# DG 18:0_18:3

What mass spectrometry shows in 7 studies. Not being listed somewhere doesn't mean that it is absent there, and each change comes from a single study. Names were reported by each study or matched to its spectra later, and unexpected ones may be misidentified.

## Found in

• liver (Mus musculus): 2 studies
• shoot (Arabidopsis thaliana): 1 study
• skeletal muscle (Danio rerio): 1 study
• fruit (Fragaria x ananassa): 1 study
• blood plasma (Homo sapiens): 1 study
• A549 cells (Homo sapiens): 1 study
• fruit (Malus domestica): 1 study
• brain (Mus musculus): 1 study
• leaf (Ocimum basilicum): 1 study
• fruit (Solanum lycopersicum): 1 study